Bordetella pertussis sspB – Stringent starvation protein B

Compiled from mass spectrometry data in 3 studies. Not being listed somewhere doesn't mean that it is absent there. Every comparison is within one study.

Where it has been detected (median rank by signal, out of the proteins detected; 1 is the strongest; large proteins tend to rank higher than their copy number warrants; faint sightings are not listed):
cultured cells — rank 400 of 1900 (2 studies, 310 to 500)

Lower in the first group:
iron-depleted vs iron-replete medium, wild type [Bordetella pertussis Tohama I cultured in Steiner-Scholte medium]: quantified only in WT iron-replete (n=4)
iron-depleted vs iron-replete medium, hfq mutant [Bordetella pertussis Tohama I cultured in Steiner-Scholte medium]: quantified only in hfq mutant iron-replete (n=4)